**Drosophila melanogaster Dmel\CG8067, Arginine-hydroxylase NDUFAF5, mitochondrial**

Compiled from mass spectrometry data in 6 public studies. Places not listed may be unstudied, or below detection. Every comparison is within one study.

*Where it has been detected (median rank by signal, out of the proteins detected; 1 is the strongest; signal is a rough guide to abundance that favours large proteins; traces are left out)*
prepupa [rank 1000 of 6900 (1 study)]
head [rank 1700 of 5100 (2 studies, 510 to 2800)]
larva [rank 1900 of 5100 (2 studies, 750 to 3000)]

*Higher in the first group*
dissected guts of adult male Drosophila melanogaster; P. entomophila infection (6 h) vs uninfected: 2.3x (n=5)
dissected guts of adult male Drosophila melanogaster; P. entomophila infection (16 h) vs uninfected: 2.4x (n=5)
dissected guts of adult female Drosophila melanogaster; P. entomophila infection (16 h) vs uninfected: 2.1x (n=5)

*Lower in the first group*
indirect flight muscles of adult Drosophila melanogaster; salm knockdown vs wild type: 2.2x (n=2)

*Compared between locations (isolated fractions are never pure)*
Drosophila melanogaster; jump muscle vs flight muscle: 5x lower (n=2)